# SERPINF2, Serpin family F member 2 in Canis lupus [E2R4V3]

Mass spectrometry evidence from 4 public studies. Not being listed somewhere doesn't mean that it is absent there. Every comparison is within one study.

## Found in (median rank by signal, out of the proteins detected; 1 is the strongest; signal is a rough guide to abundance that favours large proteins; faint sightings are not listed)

- cerebrospinal fluid	no. 83 of 1000 (1 study)
- blood plasma	no. 50 of 220 (1 study)
- mammary tumor	no. 280 of 2000 (1 study)

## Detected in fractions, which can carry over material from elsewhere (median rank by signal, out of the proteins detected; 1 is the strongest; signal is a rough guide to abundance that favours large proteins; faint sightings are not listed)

- cerebrospinal fluid, SEC fraction 5	no. 52 of 1200 (1 study)
- cerebrospinal fluid, SEC fraction 4	no. 65 of 1100 (1 study)
- cerebrospinal fluid, extracellular vesicles	no. 85 of 1300 (1 study)
- cerebrospinal fluid, depleted of abundant proteins	no. 87 of 1100 (1 study)
- blood serum, depleted of abundant proteins	no. 66 of 370 (1 study)

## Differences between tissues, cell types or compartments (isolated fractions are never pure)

- SEC fraction 3 vs SEC fraction 4, in pooled cerebrospinal fluid from dogs: 2.2-fold lower (n=3)
- SEC fraction 3 vs SEC fraction 5, in pooled cerebrospinal fluid from dogs: 1.9-fold lower (n=3)